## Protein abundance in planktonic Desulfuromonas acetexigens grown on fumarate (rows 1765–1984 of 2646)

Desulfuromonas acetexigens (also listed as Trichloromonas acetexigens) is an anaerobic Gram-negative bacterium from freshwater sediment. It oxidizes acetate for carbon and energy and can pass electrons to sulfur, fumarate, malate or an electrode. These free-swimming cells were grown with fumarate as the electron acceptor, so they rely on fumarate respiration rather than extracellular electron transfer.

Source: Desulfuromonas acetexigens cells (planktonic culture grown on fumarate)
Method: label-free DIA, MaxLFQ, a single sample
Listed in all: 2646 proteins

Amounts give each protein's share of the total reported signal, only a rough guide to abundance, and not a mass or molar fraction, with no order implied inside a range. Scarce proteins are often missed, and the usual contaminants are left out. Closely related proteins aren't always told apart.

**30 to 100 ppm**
deoC (Deoxyribose-phosphate aldolase) [A0A550J8W3]; FL622_00555 (histidine kinase) [A0A550JKH0]; FL622_00805 (Type II secretion system protein GspE N-terminal domain-containing protein) [A0A550JKN4]; FL622_00875 (DUF4105 domain-containing protein) [A0A550JKM1]; FL622_01375 (Class II aldolase/adducin family protein) [A0A550JKW4]; FL622_02070 (DUF342 domain-containing protein) [A0A550JL98]; FL622_02295 (Transcriptional regulator) [A0A550JLE3]; FL622_05475 (Polysaccharide deacetylase family protein) [A0A550JHE7]; FL622_07285 (PIG-L family deacetylase) [A0A550JGQ2]; FL622_08760 (Beta-ketoacyl-[acyl-carrier-protein] synthase family protein) [A0A550JF95]; FL622_08860 (Radical SAM protein) [A0A550JFB5]; FL622_10255 (4Fe-4S binding protein) [A0A550JDL0]; FL622_11260 (Cation diffusion facilitator family transporter) [A0A550JBM9]; FL622_12110 (Uncharacterized protein) [A0A550JAV5]; FL622_12115 (histidine kinase) [A0A550JAW1]; FL622_12245 (PilZ domain-containing protein) [A0A550J8Z8]; FL622_12295 (DUF1156 domain-containing protein) [A0A550J8W5]; FL622_12315 (Formylglycine-generating enzyme family protein) [A0A550J8X3]; FL622_12495 (C4-dicarboxylate ABC transporter) [A0A550J913]; FL622_13680 (4Fe-4S dicluster domain-containing protein) [A0A550J7W2]; FL622_14610 (histidine kinase) [A0A550J6R8]; FL622_14670 (Uncharacterized protein) [A0A550J6S4]; FL622_14910 (Cytochrome c) [A0A550J739]; FL622_15090 (ABC transporter permease) [A0A550J6G1].
FL622_15300 (Flavodoxin family protein) [A0A550J6Q8]; FL622_16495 (Four helix bundle protein) [A0A550J517]; flhA (Flagellar biosynthesis protein FlhA) [A0A550JIP8]; holB (DNA polymerase III subunit delta') [A0A550JL62]; pepN (Aminopeptidase N) [A0A550JJ13]; queA (S-adenosylmethionine:tRNA ribosyltransferase-isomerase) [A0A550JKH8]; recR (Recombination protein RecR) [A0A550JBJ6]; truB (tRNA pseudouridine synthase B) [A0A550JLI2].

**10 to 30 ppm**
acnA (Aconitate hydratase) [A0A550JIR3]; amrS (AmmeMemoRadiSam system radical SAM enzyme) [A0A550JAS6]; cas1c (CRISPR-associated endonuclease Cas1) [A0A550JKH4]; cobD (Cobalamin biosynthesis protein CobD) [A0A550JIX9]; cobS (Adenosylcobinamide-GDP ribazoletransferase) [A0A550JIZ3]; cobT (Nicotinate-nucleotide--dimethylbenzimidazole phosphoribosyltransferase) [A0A550J3P1]; FL622_00035 (DUF4332 domain-containing protein) [A0A550JK68]; FL622_00160 (MaoC family dehydratase) [A0A550JK85]; FL622_00205 (MOSC domain-containing protein) [A0A550JK87]; FL622_00395 (Carboxysome shell carbonic anhydrase) [A0A550JKH2]; FL622_00735 (HAD family hydrolase) [A0A550JKK0]; FL622_00810 (ABC transporter permease) [A0A550JKK9]; FL622_00880 (Alpha/beta fold hydrolase) [A0A550JKM5]; FL622_00950 (TetR/AcrR family transcriptional regulator) [A0A550JKT6]; FL622_01120 (LrgB family protein) [A0A550JKR5]; FL622_01380 (histidine kinase) [A0A550JKW7]; FL622_01440 (Ribbon-helix-helix protein, CopG family) [A0A550JL06]; FL622_01460 (Flavodoxin family protein) [A0A550JKY1]; FL622_01740 (Acetoin utilization protein AcuC) [A0A550JL32]; FL622_01850 (Uncharacterized protein) [A0A550JL76].
FL622_02115 (DUF465 domain-containing protein) [A0A550JLA6]; FL622_02170 (DNA polymerase III subunit chi) [A0A550JLC0]; FL622_02195 (Cofactor-independent phosphoglycerate mutase) [A0A550JLC7]; FL622_02280 (DUF481 domain-containing protein) [A0A550JLD8]; FL622_02300 (Alpha/beta hydrolase) [A0A550JLE5]; FL622_02375 (Alpha/beta hydrolase) [A0A550JLH6]; FL622_02430 (DUF493 domain-containing protein) [A0A550JLG8]; FL622_02655 (Site-specific integrase) [A0A550JLK4]; FL622_02685 (Replication protein) [A0A550JLM2]; FL622_02745 (Tetratricopeptide repeat protein) [A0A550JLN1]; FL622_03240 (Lactoylglutathione lyase) [A0A550JIT6]; FL622_03365 (Nucleotidyltransferase) [A0A550JIV8]; FL622_03475 (DUF1016 domain-containing protein) [A0A550JJM3]; FL622_03490 (GGDEF domain-containing protein) [A0A550JIW7]; FL622_03495 (tRNA-dihydrouridine synthase) [A0A550JJL3]; FL622_03565 (DUF4350 domain-containing protein) [A0A550JJ31]; FL622_04170 (PIN domain-containing protein) [A0A550JJ90]; FL622_04195 (Cytochrome c biogenesis protein ResB) [A0A550JJB4]; FL622_04565 (Uncharacterized protein) [A0A550JJH8]; FL622_04570 (Polysaccharide deacetylase family protein) [A0A550JJL7].
FL622_04580 (Polysaccharide deacetylase) [A0A550JJI6]; FL622_04685 (Exosortase/archaeosortase family protein) [A0A550JJJ1]; FL622_04710 (LysM peptidoglycan-binding domain-containing protein) [A0A550JJJ6]; FL622_04775 (Acyl-CoA thioesterase) [A0A550JH28]; FL622_04820 (Plasmid pRiA4b ORF-3 family protein) [A0A550JH14]; FL622_04835 (Fic family protein) [A0A550JH32]; FL622_04840 (type I site-specific deoxyribonuclease) [A0A550JH36]; FL622_04850 (Restriction endonuclease subunit S) [A0A550JHZ7]; FL622_04980 (Sensor domain-containing diguanylate cyclase) [A0A550JH65]; FL622_05040 (Type I restriction enzyme endonuclease subunit) [A0A550JH78]; FL622_05240 (HDIG domain-containing protein) [A0A550JHD7]; FL622_05365 (Peptidase M17 leucyl aminopeptidase N-terminal domain-containing protein) [A0A550JHB9]; FL622_05530 (PD-(D/E)XK nuclease family protein) [A0A550JHF6]; FL622_05765 (Enoyl-CoA hydratase/isomerase family protein) [A0A550JHK6]; FL622_05895 (Glycosyltransferase family 2 protein) [A0A550JHM3]; FL622_05940 (Class I SAM-dependent methyltransferase) [A0A550JHN5]; FL622_06270 (Ferredoxin) [A0A550JHW0]; FL622_06310 (TrkA family potassium uptake protein) [A0A550JHX2]; FL622_06445 (LexA family transcriptional regulator) [A0A550JG79]; FL622_06525 (Type II toxin-antitoxin system PemK/MazF family toxin) [A0A550JGA1].
FL622_06650 (DUF3488 domain-containing protein) [A0A550JGC4]; FL622_06665 (Nucleoside deaminase) [A0A550JGB4]; FL622_06700 (Zeta toxin domain-containing protein) [A0A550JH02]; FL622_06755 (Radical SAM protein) [A0A550JGH7]; FL622_07050 (DUF4124 domain-containing protein) [A0A550JGJ0]; FL622_07060 (histidine kinase) [A0A550JGK4]; FL622_07175 (TNase-like domain-containing protein) [A0A550JGP1]; FL622_07230 (N-acetylneuraminic acid synthase) [A0A550JGN8]; FL622_07295 (Glycoside hydrolase family 57) [A0A550JGZ1]; FL622_07520 (Protein MgtC) [A0A550JGS3]; FL622_07535 (Anaerobic ribonucleoside-triphosphate reductase activating protein) [A0A550JGT4]; FL622_07970 (Radical SAM protein) [A0A550JEX1]; FL622_08010 (DUF2339 domain-containing protein) [A0A550JEW7]; FL622_08060 (Type II toxin-antitoxin system RelE/ParE family toxin) [A0A550JEU4]; FL622_08095 (NusG domain II-containing protein) [A0A550JEV2]; FL622_08100 (FAD:protein FMN transferase) [A0A550JEX8]; FL622_08460 (Outer membrane beta-barrel protein) [A0A550JF35]; FL622_08670 (DUF169 domain-containing protein) [A0A550JF85]; FL622_08695 (Addiction module toxin RelE) [A0A550JF83]; FL622_08700 (Antitoxin) [A0A550JF72].
FL622_08765 (NAD(P)/FAD-dependent oxidoreductase) [A0A550JF97]; FL622_08785 (Phenylacetate--CoA ligase family protein) [A0A550JFB2]; FL622_08825 (Beta-ketoacyl-[acyl-carrier-protein] synthase family protein) [A0A550JFA9]; FL622_08885 (DUF89 family protein) [A0A550JFD9]; FL622_08905 (histidine kinase) [A0A550JFC3]; FL622_08950 (Class I SAM-dependent methyltransferase) [A0A550JFE2]; FL622_09145 (PAS domain-containing protein) [A0A550JFG5]; FL622_09175 (Efflux RND transporter permease subunit) [A0A550JFH0]; FL622_09200 (TRAP transporter large permease protein) [A0A550JFI4]; FL622_09325 (ArsR family transcriptional regulator) [A0A550JFJ5]; FL622_09380 (histidine kinase) [A0A550JD11]; FL622_09470 (Sigma-54-dependent Fis family transcriptional regulator) [A0A550JD06]; FL622_09475 (histidine kinase) [A0A550JD07]; FL622_09490 (VWA domain-containing protein) [A0A550JD64]; FL622_09595 (histidine kinase) [A0A550JD84]; FL622_09850 (Helix-turn-helix domain-containing protein) [A0A550JDB7]; FL622_09920 (DUF362 domain-containing protein) [A0A550JDD6]; FL622_09970 (SpoVR family protein) [A0A550JDE4]; FL622_09975 (DUF444 family protein) [A0A550JDE3]; FL622_10015 (Type II toxin-antitoxin system RelE/ParE family toxin) [A0A550JDE5].
FL622_10065 (DEAD/DEAH box helicase) [A0A550JDH4]; FL622_10080 (Patatin) [A0A550JDG1]; FL622_10125 (histidine kinase) [A0A550JDH5]; FL622_10145 (DUF2232 domain-containing protein) [A0A550JDK4]; FL622_10235 (4Fe-4S binding protein) [A0A550JDI6]; FL622_10380 (TetR/AcrR family transcriptional regulator) [A0A550JB65]; FL622_10425 (Rieske (2Fe-2S) protein) [A0A550JB75]; FL622_10625 (Macro domain-containing protein) [A0A550JBM7]; FL622_10690 (DUF2141 domain-containing protein) [A0A550JBD2]; FL622_10760 (Type II toxin-antitoxin system HipA family toxin) [A0A550JBD6]; FL622_10765 (Helix-turn-helix transcriptional regulator) [A0A550JBE0]; FL622_10920 (histidine kinase) [A0A550JBG9]; FL622_10965 (Ferritin) [A0A550JBK2]; FL622_11115 (RES domain-containing protein) [A0A550JBP8]; FL622_11265 (Dinitrogenase iron-molybdenum cofactor biosynthesis domain-containing protein) [A0A550JBV2]; FL622_11300 (Helix-turn-helix transcriptional regulator) [A0A550JBR0]; FL622_11470 (Transcriptional repressor) [A0A550JAH4]; FL622_11525 (Radical SAM protein) [A0A550JAI2]; FL622_11545 (Peptide chain release factor-like protein) [A0A550JB68]; FL622_11655 (Response regulator transcription factor) [A0A550JAJ7].
FL622_11785 (Toll/interleukin-1 receptor domain-containing protein) [A0A550JAY7]; FL622_11930 (6-bladed beta-propeller) [A0A550JAW7]; FL622_12065 (5-formyltetrahydrofolate cyclo-ligase) [A0A550JAV2]; FL622_12135 (Acyltransferase family protein) [A0A550JAT0]; FL622_12465 (MBL fold metallo-hydrolase) [A0A550J910]; FL622_12475 (DUF4136 domain-containing protein) [A0A550J905]; FL622_12555 (Cyclic nucleotide-binding domain-containing protein) [A0A550J921]; FL622_12680 (Glycosyltransferase family 4 protein) [A0A550J950]; FL622_12745 (Fibronectin type-III domain-containing protein) [A0A550J958]; FL622_12770 (Class I SAM-dependent methyltransferase) [A0A550J961]; FL622_12775 (Glycosyltransferase family 4 protein) [A0A550J9A5]; FL622_12785 (Glycosyltransferase RgtA/B/C/D-like domain-containing protein) [A0A550J970]; FL622_12790 (Glycosyltransferase family 2 protein) [A0A550J967]; FL622_12800 (Cytochrome c3 family protein) [A0A550J9B4]; FL622_12930 (histidine kinase) [A0A550J8U4]; FL622_13110 (nitrite reductase (cytochrome) [A0A550J8G7]; FL622_13200 (Response regulator) [A0A550J8T1]; FL622_13450 (L,D-transpeptidase family protein) [A0A550J8H1]; FL622_13535 (Ribosomal RNA small subunit methyltransferase E) [A0A550J7T7]; FL622_13780 (DUF4935 domain-containing protein) [A0A550J7Y2].
FL622_13910 (CBS domain-containing protein) [A0A550J802]; FL622_13935 (Endonuclease III domain-containing protein) [A0A550J804]; FL622_14020 (Type II toxin-antitoxin system RelE/ParE family toxin) [A0A550J7C5]; FL622_14070 (Class I SAM-dependent methyltransferase) [A0A550J7A0]; FL622_14105 (Alkene reductase) [A0A550J7A8]; FL622_14205 (Helix-turn-helix transcriptional regulator) [A0A550J7C0]; FL622_14265 (Methylenetetrahydrofolate reductase) [A0A550J7E2]; FL622_14690 (Radical SAM protein) [A0A550J6S8]; FL622_14760 (Cell division protein FtsL) [A0A550J706]; FL622_14825 (RNA methyltransferase) [A0A550J6V8]; FL622_15230 (HEPN domain-containing protein) [A0A550J6G0]; FL622_15460 (Right-handed parallel beta-helix repeat-containing protein) [A0A550J648]; FL622_15475 (Type II toxin-antitoxin system RelE/ParE family toxin) [A0A550J6B9]; FL622_15495 (Fumarylacetoacetate hydrolase family protein) [A0A550J638]; FL622_15615 (Fic family protein) [A0A550J674]; FL622_15860 (CoB--CoM heterodisulfide reductase iron-sulfur subunit A family protein) [A0A550J5V3]; FL622_15895 (Type II toxin-antitoxin system VapC family toxin) [A0A550J5Y5]; FL622_15930 (HD domain-containing protein) [A0A550J5G0]; FL622_16125 (Uncharacterized protein) [A0A550J5J7]; FL622_16170 (Carbon-nitrogen family hydrolase) [A0A550J5J8].
FL622_16330 (Glucose 1-dehydrogenase) [A0A550J594]; FL622_16355 (GGDEF domain-containing protein) [A0A550J5C3]; FL622_16380 (6-bladed beta-propeller) [A0A550J5B1]; FL622_16665 (YitT family protein) [A0A550J3R1]; FL622_16695 (ABC transporter ATP-binding protein) [A0A550J3R6]; FL622_16710 (TetR/AcrR family transcriptional regulator) [A0A550J3T4]; FL622_17245 (Putative mRNA interferase YoeB) [A0A550J2M1]; FL622_17255 (IS66 family transposase) [A0A550J2M4]; flgH (Flagellar L-ring protein) [A0A550JIT5]; glgP (glycogen phosphorylase) [A0A550JL45]; gluQ (Glutamyl-Q tRNA(Asp) synthetase) [A0A550JJ46]; gspI (Type II secretion system protein I) [A0A550JGY9]; moaA (GTP 3',8-cyclase) [A0A550J544]; nikR (Putative nickel-responsive regulator) [A0A550JIX2]; nth (Endonuclease III) [A0A550J5H4]; prsK (histidine kinase) [A0A550JJL8]; queE (7-carboxy-7-deazaguanine synthase) [A0A550JL18]; queF (NADPH-dependent 7-cyano-7-deazaguanine reductase) [A0A550JDE0]; recJ (Single-stranded-DNA-specific exonuclease RecJ) [A0A550JKK3]; rlmH (Ribosomal RNA large subunit methyltransferase H) [A0A550J8B0].
rqcH (Rqc2 homolog RqcH) [A0A550JHA6]; sfsA (Sugar fermentation stimulation protein homolog) [A0A550J924]; surE (5'-nucleotidase SurE) [A0A550JKX3]; thiL (Thiamine-monophosphate kinase) [A0A550JEY7]; thpR (RNA 2',3'-cyclic phosphodiesterase) [A0A550J6P9]; trmB (tRNA (guanine-N(7)-)-methyltransferase) [A0A550J618]; trmL (tRNA (cytidine(34)-2'-O)-methyltransferase) [A0A550JHB1]; xerD (Tyrosine recombinase XerD) [A0A550JLH0].